== Coiled-coil domain-containing protein 185 (CCDC185) in Homo sapiens [Q8N715] ==

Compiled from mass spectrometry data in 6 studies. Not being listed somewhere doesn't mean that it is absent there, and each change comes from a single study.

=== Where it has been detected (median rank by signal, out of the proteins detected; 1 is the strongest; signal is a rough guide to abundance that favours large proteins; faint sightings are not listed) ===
* urinary bladder: no. 760 of 1600 (1 study)
* testis: no. 940 of 2000 (1 study)
* MUTZ-3 cells: no. 1600 of 4200 (1 study)
* seminal vesicle: no. 1200 of 1800 (1 study)

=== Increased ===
* Sertoli cell only syndrome vs obstructive azoospermia with normal spermatogenesis — formalin-fixed paraffin-embedded testis biopsies from men with azoospermia — 3.6-fold (n=9)

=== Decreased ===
* iPSC 201B7 vs parental dermal fibroblasts — human induced pluripotent stem cells 201B7 vs human dermal fibroblasts HDF1388 in culture — quantified only in Fibroblasts (n=3)

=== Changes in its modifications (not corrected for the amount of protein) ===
* T422 and/or Y430 phosphorylation (Q8N715): SCF (8 min) vs untreated — human skin-derived mast cells cultured from skin — 2.4-fold lower (n=3)
* T422 and/or Y430 phosphorylation (Q8N715): SCF (30 min) vs untreated — human skin-derived mast cells cultured from skin — 2.9-fold lower (n=3)
* T422 and/or Y430 phosphorylation (Q8N715): SCF (8 min) vs untreated — human skin-derived mast cells cultured from foreskin tissue — 2.4-fold lower (n=3)
* T422 and/or Y430 phosphorylation (Q8N715): SCF (30 min) vs untreated — human skin-derived mast cells cultured from foreskin tissue — 2.9-fold lower (n=3)